## Regulator of microtubule dynamics 3 (RMDN3), Chlorocebus sabaeus

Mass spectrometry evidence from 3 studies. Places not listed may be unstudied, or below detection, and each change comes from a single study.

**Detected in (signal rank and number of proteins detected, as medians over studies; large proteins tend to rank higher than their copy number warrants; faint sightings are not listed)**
Vero E6 cells (Chlorocebus sabaeus with Severe acute respiratory syndrome coronavirus 2): no. 2100 of 5200 (2 studies, 1800 to 2400)
Vero E6 cells: no. 2200 of 5100 (2 studies, 1800 to 2600)
COS-7 cells: no. 4700 of 7900 (1 study)